MXRA8 Matrix remodeling-associated protein 8 in Bos taurus

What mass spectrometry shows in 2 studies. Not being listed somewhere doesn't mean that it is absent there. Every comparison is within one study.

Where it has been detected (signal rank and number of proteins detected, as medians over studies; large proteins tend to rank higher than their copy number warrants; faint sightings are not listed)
myoblasts [#1300 of 4800 (1 study)]

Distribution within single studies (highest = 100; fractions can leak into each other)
ovarian cortex decellularized extracellular matrix 100, ovarian medulla decellularized extracellular matrix 53, oviduct decellularized extracellular matrix 20, endometrium decellularized extracellular matrix 19

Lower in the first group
primary bovine myoblast lines derived from skeletal muscle and expanded in culture | conventional differentiation medium vs undifferentiated myoblasts in myoblast medium | 1.7x (n=2)

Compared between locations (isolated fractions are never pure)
Bos taurus decellularized extracellular matrix | ovarian cortex vs ovarian medulla | 1.9x higher (n=10)